== Small molecules in an ethanol extract of butter ==

Butter was extracted with ethanol and measured by reversed-phase LC-MS/MS in positive ion mode. Compound names come from library matching of fragment spectra; an extraction of this kind recovers polar and semi-polar compounds rather than the bulk milk fat.

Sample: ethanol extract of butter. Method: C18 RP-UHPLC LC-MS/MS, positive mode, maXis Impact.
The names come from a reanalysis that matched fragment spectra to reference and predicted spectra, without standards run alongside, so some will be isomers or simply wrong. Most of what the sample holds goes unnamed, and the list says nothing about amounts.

* Glycerophosphocholine
* Lumichrome
* Pantothenic acid
* Tryptophan
* Tyrosine
* Tyrosyl-proline

Glycerophosphocholine, pantothenic acid and lumichrome, a light breakdown product of riboflavin, are all known milk constituents. Tyrosyl-proline is a short peptide of the kind derived from casein.